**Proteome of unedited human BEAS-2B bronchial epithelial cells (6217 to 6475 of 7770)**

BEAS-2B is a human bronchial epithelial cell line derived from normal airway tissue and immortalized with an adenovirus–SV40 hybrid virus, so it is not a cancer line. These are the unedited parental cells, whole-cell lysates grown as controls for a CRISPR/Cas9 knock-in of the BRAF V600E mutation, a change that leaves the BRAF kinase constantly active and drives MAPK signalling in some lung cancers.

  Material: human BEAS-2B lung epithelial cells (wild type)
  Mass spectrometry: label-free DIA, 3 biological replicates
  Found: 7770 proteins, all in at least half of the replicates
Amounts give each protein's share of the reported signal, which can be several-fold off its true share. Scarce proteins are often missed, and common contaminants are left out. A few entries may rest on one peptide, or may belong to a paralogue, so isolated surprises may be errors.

  BAG1 (BAG family molecular chaperone regulator 1): 7 ppm
  COMTD1 (Catechol O-methyltransferase domain-containing protein 1): 7 ppm
  ZHX1 (Zinc fingers and homeoboxes protein 1): 7 ppm
  MSANTD2 (Myb/SANT-like DNA-binding domain-containing protein 2): 7 ppm
  SIDT2 (SID1 transmembrane family member 2): 7 ppm
  ASMTL (Probable bifunctional dTTP/UTP pyrophosphatase/methyltransferase protein): 7 ppm
  MORF4L1 (Mortality factor 4-like protein 1): 7 ppm
  PNKD (Probable thioesterase PNKD): 7 ppm
  RHBDF2 (Inactive rhomboid protein 2): 7 ppm
  ZKSCAN8 (Zinc finger protein with KRAB and SCAN domains 8): 7 ppm
  C19orf47 (Uncharacterized protein C19orf47): 7 ppm
  EDEM1 (ER degradation-enhancing alpha-mannosidase-like protein 1): 7 ppm
  EVI2B (Protein EVI2B): 7 ppm
  NUDT18 (8-oxo-dGDP phosphatase NUDT18): 7 ppm
  PHYH (Phytanoyl-CoA dioxygenase, peroxisomal): 6.9 ppm
  TIFA (TRAF-interacting protein with FHA domain-containing protein A): 6.9 ppm
  TRAPPC10 (Trafficking protein particle complex subunit 10): 6.9 ppm
  CTSV (Cathepsin L2): 6.9 ppm
  MAPDA (N6-Methyl-AMP deaminase): 6.9 ppm
  DYNC2LI1 (Cytoplasmic dynein 2 light intermediate chain 1): 6.9 ppm
  GTPBP6 (Putative GTP-binding protein 6): 6.9 ppm
  FCHSD2 (F-BAR and double SH3 domains protein 2): 6.9 ppm
  MBLAC2 (Acyl-coenzyme A thioesterase MBLAC2): 6.9 ppm
  GEN1 (Flap endonuclease GEN homolog 1): 6.9 ppm
  PCTP (Phosphatidylcholine transfer protein): 6.9 ppm
  CDR2L (Cerebellar degeneration-related protein 2-like): 6.9 ppm
  TNFRSF10B (Tumor necrosis factor receptor superfamily member 10B): 6.9 ppm
  RNF169 (E3 ubiquitin-protein ligase RNF169): 6.9 ppm
  KAT14 (Cysteine-rich protein 2-binding protein): 6.9 ppm
  PIBF1 (Progesterone-induced-blocking factor 1): 6.9 ppm
  C6orf47 (Uncharacterized protein C6orf47): 6.9 ppm
  TICRR (Treslin): 6.9 ppm
  ZNF106 (Zinc finger protein 106): 6.9 ppm
  CD81 (CD81 antigen): 6.9 ppm
  DNAL1 (Dynein axonemal light chain 1): 6.9 ppm
  FAM83H (Protein FAM83H): 6.9 ppm
  NEO1 (Neogenin): 6.9 ppm
  CCDC80 (Coiled-coil domain-containing protein 80): 6.9 ppm
  EXOG (Nuclease EXOG, mitochondrial): 6.9 ppm
  IREB2 (Iron-responsive element-binding protein 2): 6.9 ppm
  CTCF (Transcriptional repressor CTCF): 6.8 ppm
  RNASEH1 (Ribonuclease H1): 6.8 ppm
  CDC7 (Cell division cycle 7-related protein kinase): 6.8 ppm
  EEF1AKMT1 (EEF1A lysine methyltransferase 1): 6.8 ppm, detected in 2 of 3
  RIC1 (Guanine nucleotide exchange factor subunit RIC1): 6.8 ppm
  TBC1D1 (TBC1 domain family member 1): 6.8 ppm
  COX15 (Heme A synthase COX15): 6.8 ppm
  TM7SF2 (Delta(14)-sterol reductase TM7SF2): 6.8 ppm
  SMYD4 (Protein-lysine N-methyltransferase SMYD4): 6.8 ppm
  IFIT3 (Interferon-induced protein with tetratricopeptide repeats 3): 6.8 ppm
  GALNT4 (Polypeptide N-acetylgalactosaminyltransferase 4): 6.8 ppm
  CLEC3B (Tetranectin): 6.8 ppm
  NECTIN3 (Nectin-3): 6.8 ppm
  TRPC1 (Short transient receptor potential channel 1): 6.8 ppm
  ATG4B (Cysteine protease ATG4B): 6.8 ppm
  MTARC2 (Mitochondrial amidoxime reducing component 2): 6.8 ppm
  SFXN4 (Sideroflexin-4): 6.8 ppm
  PHACTR2 (Phosphatase and actin regulator 2): 6.8 ppm
  GPRIN1 (G protein-regulated inducer of neurite outgrowth 1): 6.8 ppm
  MTHFSD (Methenyltetrahydrofolate synthase domain-containing protein): 6.8 ppm
  MYCBP2 (E3 ubiquitin-protein ligase MYCBP2): 6.8 ppm
  ID3 (DNA-binding protein inhibitor ID-3): 6.8 ppm
  AMZ2 (Archaemetzincin-2): 6.8 ppm
  BTBD10 (BTB/POZ domain-containing protein 10): 6.8 ppm
  KIRREL3 (Kin of IRRE-like protein 3): 6.8 ppm
  PLEK2 (Pleckstrin-2): 6.8 ppm
  WDR35 (WD repeat-containing protein 35): 6.8 ppm
  PPP1R37 (Protein phosphatase 1 regulatory subunit 37): 6.8 ppm
  FAM204A (Protein FAM204A): 6.8 ppm
  SLC35C2 (Solute carrier family 35 member C2): 6.7 ppm
  UBE2L6 (Ubiquitin/ISG15-conjugating enzyme E2 L6): 6.7 ppm
  PLEKHB2 (Pleckstrin homology domain-containing family B member 2): 6.7 ppm
  LIX1L (LIX1-like protein): 6.7 ppm
  BCL9L (B-cell CLL/lymphoma 9-like protein): 6.7 ppm
  SNUPN (Snurportin-1): 6.7 ppm
  LLPH (Protein LLP homolog): 6.7 ppm
  RAD51AP1 (RAD51-associated protein 1): 6.7 ppm
  ATRAID (All-trans retinoic acid-induced differentiation factor): 6.7 ppm
  PPP2R3A (Serine/threonine-protein phosphatase 2A regulatory subunit B'' subunit alpha): 6.7 ppm
  ADNP2 (Activity-dependent neuroprotector homeobox protein 2): 6.7 ppm
  LIN54 (Protein lin-54 homolog): 6.7 ppm
  SPATA2L (Spermatogenesis-associated protein 2-like protein): 6.7 ppm
  MNT (Max-binding protein MNT): 6.7 ppm
  MED25 (Mediator of RNA polymerase II transcription subunit 25): 6.7 ppm
  KCNAB2 (Voltage-gated potassium channel subunit beta-2): 6.7 ppm
  TLE5 (TLE family member 5): 6.7 ppm
  UXS1 (UDP-glucuronic acid decarboxylase 1): 6.7 ppm
  ACD (Adrenocortical dysplasia protein homolog): 6.7 ppm
  TSPO (Translocator protein): 6.7 ppm
  CLMN (Calmin): 6.7 ppm
  TCF3 (Transcription factor E2-alpha): 6.7 ppm
  ZC3H3 (Zinc finger CCCH domain-containing protein 3): 6.7 ppm
  TINAGL1 (Tubulointerstitial nephritis antigen-like): 6.7 ppm
  PLEKHA3 (Pleckstrin homology domain-containing family A member 3): 6.7 ppm
  NUFIP1 (FMR1-interacting protein NUFIP1): 6.7 ppm
  RCOR3 (REST corepressor 3): 6.6 ppm
  SZRD1 (SUZ RNA-binding domain-containing): 6.6 ppm
  NCAM2 (Neural cell adhesion molecule 2): 6.6 ppm
  PUS7L (Pseudouridylate synthase PUS7L): 6.6 ppm
  LRP6 (Low-density lipoprotein receptor-related protein 6): 6.6 ppm
  MSL3 (MSL complex subunit 3): 6.6 ppm
  KDELR2 (ER lumen protein-retaining receptor 2): 6.6 ppm
  MICOS13 (MICOS complex subunit MIC13): 6.6 ppm
  NHEJ1 (Non-homologous end-joining factor 1): 6.6 ppm
  LYSMD3 (LysM and putative peptidoglycan-binding domain-containing protein 3): 6.6 ppm
  WWC2 (Protein WWC2): 6.6 ppm
  BLTP3B (Bridge-like lipid transfer protein family member 3B): 6.6 ppm
  NCOA3 (Nuclear receptor coactivator 3): 6.6 ppm
  SIPA1L1 (Signal-induced proliferation-associated 1-like protein 1): 6.6 ppm
  TRIM41 (E3 ubiquitin-protein ligase TRIM41): 6.6 ppm
  TMEM120A (Transmembrane protein 120A): 6.6 ppm
  DDX60L (Probable ATP-dependent RNA helicase DDX60-like): 6.6 ppm
  TTC28 (Tetratricopeptide repeat protein 28): 6.6 ppm
  R3HDM2 (R3H domain-containing protein 2): 6.6 ppm
  TAF10 (Transcription initiation factor TFIID subunit 10): 6.5 ppm
  AMMECR1L (AMMECR1-like protein): 6.5 ppm
  FBXL19 (F-box/LRR-repeat protein 19): 6.5 ppm
  SIPA1L3 (Signal-induced proliferation-associated 1-like protein 3): 6.5 ppm
  IFT172 (Intraflagellar transport protein 172 homolog): 6.5 ppm
  JMY (Junction-mediating and -regulatory protein): 6.5 ppm
  DCAF5 (DDB1- and CUL4-associated factor 5): 6.5 ppm
  C1orf174 (UPF0688 protein C1orf174): 6.5 ppm
  MON1B (Vacuolar fusion protein MON1 homolog B): 6.5 ppm
  ISY1 (Pre-mRNA-splicing factor ISY1 homolog): 6.5 ppm
  AP5Z1 (AP-5 complex subunit zeta-1): 6.5 ppm
  VLDLR (Very low-density lipoprotein receptor): 6.5 ppm
  TSTD1 (Thiosulfate:glutathione sulfurtransferase): 6.5 ppm
  NCOA2 (Nuclear receptor coactivator 2): 6.5 ppm
  FKBPL (FK506-binding protein-like): 6.5 ppm
  DCP2 (m7GpppN-mRNA hydrolase): 6.5 ppm
  AS3MT (Arsenite methyltransferase): 6.5 ppm
  SLC7A6OS (Probable RNA polymerase II nuclear localization protein SLC7A6OS): 6.5 ppm
  FAT1 (Protocadherin Fat 1): 6.5 ppm
  NRP2 (Neuropilin-2): 6.5 ppm
  ING5 (Inhibitor of growth protein 5): 6.5 ppm
  HLA-B (HLA class I histocompatibility antigen, B alpha chain): 6.5 ppm
  MICA (MHC class I polypeptide-related sequence A): 6.4 ppm
  NBEAL1 (Neurobeachin-like protein 1): 6.4 ppm
  AEBP2 (Zinc finger protein AEBP2): 6.4 ppm
  SREBF2 (Sterol regulatory element-binding protein 2): 6.4 ppm
  FSAF1 (40S small subunit processome assembly factor 1): 6.4 ppm
  GULP1 (PTB domain-containing engulfment adapter protein 1): 6.4 ppm, detected in 2 of 3
  KRIT1 (Krev interaction trapped protein 1): 6.4 ppm
  CENPQ (Centromere protein Q): 6.4 ppm
  PPP1R16A (Protein phosphatase 1 regulatory subunit 16A): 6.4 ppm
  RIC8B (Chaperone Ric-8B): 6.4 ppm
  TTF1 (Transcription termination factor 1): 6.4 ppm
  OTUD5 (OTU domain-containing protein 5): 6.4 ppm
  SPOCK1 (Testican-1): 6.4 ppm
  ENKD1 (Enkurin domain-containing protein 1): 6.4 ppm
  RWDD2B (RWD domain-containing protein 2B): 6.4 ppm
  MCUR1 (Mitochondrial calcium uniporter regulator 1): 6.4 ppm
  ACVR1 (Activin receptor type-1): 6.4 ppm
  DDX12P (Putative ATP-dependent DNA helicase DDX12): 6.4 ppm
  RREB1 (Ras-responsive element-binding protein 1): 6.4 ppm
  CABIN1 (Calcineurin-binding protein cabin-1): 6.3 ppm
  SPNS1 (Protein spinster homolog 1): 6.3 ppm
  CNIH4 (Protein cornichon homolog 4): 6.3 ppm
  CACUL1 (CDK2-associated and cullin domain-containing protein 1): 6.3 ppm
  ALG12 (Dol-P-Man:Man(7)GlcNAc(2)-PP-Dol alpha-1,6-mannosyltransferase): 6.3 ppm
  PTPRM (Receptor-type tyrosine-protein phosphatase mu): 6.3 ppm
  MAP4K3 (Mitogen-activated protein kinase kinase kinase kinase 3): 6.3 ppm
  ELOVL1 (Very long chain fatty acid elongase 1): 6.3 ppm
  SLC25A35 (Solute carrier family 25 member 35): 6.3 ppm
  SREBF1 (Sterol regulatory element-binding protein 1): 6.3 ppm
  COX11 (Cytochrome c oxidase assembly protein COX11, mitochondrial): 6.3 ppm
  KDM4B (Lysine-specific demethylase 4B): 6.3 ppm
  KAT6A (Histone acetyltransferase KAT6A): 6.3 ppm
  BRPF3 (Bromodomain and PHD finger-containing protein 3): 6.3 ppm
  SCAI (Protein SCAI): 6.3 ppm
  IFT56 (Intraflagellar transport protein 56): 6.3 ppm
  FBXW5 (F-box/WD repeat-containing protein 5): 6.3 ppm
  WDR83 (WD repeat domain-containing protein 83): 6.3 ppm
  SUOX (Sulfite oxidase, mitochondrial): 6.3 ppm
  CDC42SE1 (CDC42 small effector protein 1): 6.3 ppm
  PXDC1 (PX domain-containing protein 1): 6.2 ppm
  TNFAIP8L3/TNFAIP8L1 (Tumor necrosis factor alpha-induced protein 8-like protein 3): 6.2 ppm
  MIB1 (E3 ubiquitin-protein ligase MIB1): 6.2 ppm
  NFIA (Nuclear factor 1 A-type): 6.2 ppm
  TTC33 (Tetratricopeptide repeat protein 33): 6.2 ppm
  KBTBD2 (Kelch repeat and BTB domain-containing protein 2): 6.2 ppm
  CYP2S1 (Cytochrome P450 2S1): 6.2 ppm
  ESRRA (Steroid hormone receptor ERR1): 6.2 ppm
  DPH5 (Diphthine methyl ester synthase): 6.2 ppm
  GSPT2 (Eukaryotic peptide chain release factor GTP-binding subunit ERF3B): 6.2 ppm
  DNMT3A (DNA (cytosine-5)-methyltransferase 3A): 6.2 ppm
  RP9 (Retinitis pigmentosa 9 protein): 6.2 ppm
  RPS26/RPS26P11 (Small ribosomal subunit protein eS26): 6.2 ppm
  NUS1 (Dehydrodolichyl diphosphate synthase complex subunit NUS1): 6.2 ppm
  SENP2 (Sentrin-specific protease 2): 6.2 ppm
  FAM76A (Protein FAM76A): 6.2 ppm
  POLQ (DNA polymerase theta): 6.2 ppm
  TMEM87B (Transmembrane protein 87B): 6.2 ppm
  FGD4 (FYVE, RhoGEF and PH domain-containing protein 4): 6.2 ppm
  GINM1 (Glycoprotein integral membrane protein 1): 6.2 ppm
  CETN2 (Centrin-2): 6.2 ppm
  MIB2 (E3 ubiquitin-protein ligase MIB2): 6.2 ppm
  MARCHF7 (E3 ubiquitin-protein ligase MARCHF7): 6.2 ppm
  TNFAIP8 (Tumor necrosis factor alpha-induced protein 8): 6.2 ppm
  STIL (SCL-interrupting locus protein): 6.1 ppm
  PEX13 (Peroxisomal membrane protein PEX13): 6.1 ppm
  FBXW8 (F-box/WD repeat-containing protein 8): 6.1 ppm
  RPP21 (Ribonuclease P protein subunit p21): 6.1 ppm
  EDRF1 (Erythroid differentiation-related factor 1): 6.1 ppm
  MAPKBP1 (Mitogen-activated protein kinase-binding protein 1): 6.1 ppm
  PABPC5 (Polyadenylate-binding protein 5): 6.1 ppm
  ABHD6 (Monoacylglycerol lipase ABHD6): 6.1 ppm
  KCTD17 (BTB/POZ domain-containing protein KCTD17): 6.1 ppm
  ADAM12 (Disintegrin and metalloproteinase domain-containing protein 12): 6.1 ppm
  DNLZ (DNL-type zinc finger protein): 6.1 ppm
  ARMC5 (Armadillo repeat-containing protein 5): 6.1 ppm
  SLC39A11 (Zinc transporter ZIP11): 6.1 ppm
  SH3RF1 (E3 ubiquitin-protein ligase SH3RF1): 6.1 ppm
  TTC7A (Tetratricopeptide repeat protein 7A): 6.1 ppm
  SIKE1 (Suppressor of IKBKE 1): 6.1 ppm
  KDM5A (Lysine-specific demethylase 5A): 6.1 ppm
  POLR2M (DNA-directed RNA polymerase II subunit GRINL1A): 6.1 ppm
  NCK2 (Cytoplasmic protein NCK2): 6.1 ppm
  COL11A1 (Collagen alpha-1(XI) chain): 6.1 ppm
  SYNE3 (Nesprin-3): 6.1 ppm
  ICOSLG (ICOS ligand): 6.1 ppm
  PIK3CA (Phosphatidylinositol 4,5-bisphosphate 3-kinase catalytic subunit alpha isoform): 6.1 ppm
  PREX1 (Phosphatidylinositol 3,4,5-trisphosphate-dependent Rac exchanger 1 protein): 6.1 ppm
  CNOT6L (CCR4-NOT transcription complex subunit 6-like): 6.1 ppm
  ORMDL3 (ORM1-like protein 3): 6.1 ppm
  SLC6A9 (Sodium- and chloride-dependent glycine transporter 1): 6.1 ppm
  G6PC3 (Glucose-6-phosphatase 3): 6.1 ppm
  CMTM4 (CKLF-like MARVEL transmembrane domain-containing protein 4): 6.1 ppm
  WDR81 (WD repeat-containing protein 81): 6.1 ppm
  UNC13B (Protein unc-13 homolog B): 6.1 ppm
  INTS12 (Integrator complex subunit 12): 6.1 ppm
  ZKSCAN1 (Zinc finger protein with KRAB and SCAN domains 1): 6 ppm
  MRPL55 (Large ribosomal subunit protein mL55): 6 ppm
  KYAT1 (Kynurenine--oxoglutarate transaminase 1): 6 ppm
  SAP30 (Histone deacetylase complex subunit SAP30): 6 ppm
  CHD6 (Chromodomain-helicase-DNA-binding protein 6): 6 ppm
  SMUG1 (Single-strand selective monofunctional uracil DNA glycosylase): 6 ppm
  TMEM131L (Transmembrane protein 131-like): 6 ppm
  AFF1 (AF4/FMR2 family member 1): 6 ppm
  CPS1 (Carbamoyl-phosphate synthase [ammonia], mitochondrial): 6 ppm
  NEK4 (Serine/threonine-protein kinase Nek4): 6 ppm
  DICER1 (Endoribonuclease Dicer): 6 ppm
  FAM200C (Protein FAM200C): 6 ppm
  TVP23B (Golgi apparatus membrane protein TVP23 homolog B): 6 ppm
  PLEKHM1 (Pleckstrin homology domain-containing family M member 1): 6 ppm
  CHM (Rab proteins geranylgeranyltransferase component A 1): 6 ppm
  FAM241A (Uncharacterized protein FAM241A): 6 ppm
  POP7 (Ribonuclease P protein subunit p20): 6 ppm
  JRK (Jerky protein homolog): 6 ppm
  SLC25A52/SLC25A51 (Mitochondrial nicotinamide adenine dinucleotide transporter SLC25A52): 6 ppm
  IFT140 (Intraflagellar transport protein 140 homolog): 6 ppm
  S100PBP (S100P-binding protein): 6 ppm
  BACE2 (Beta-secretase 2): 6 ppm
  SERPINB5 (Serpin B5): 6 ppm
  ZDHHC21 (Palmitoyltransferase ZDHHC21): 6 ppm
  PNPLA4 (Patatin-like phospholipase domain-containing protein 4): 6 ppm
  EPC1 (Enhancer of polycomb homolog 1): 6 ppm
  ATP8B1 (Phospholipid-transporting ATPase IC): 5.9 ppm
  IRF2 (Interferon regulatory factor 2): 5.9 ppm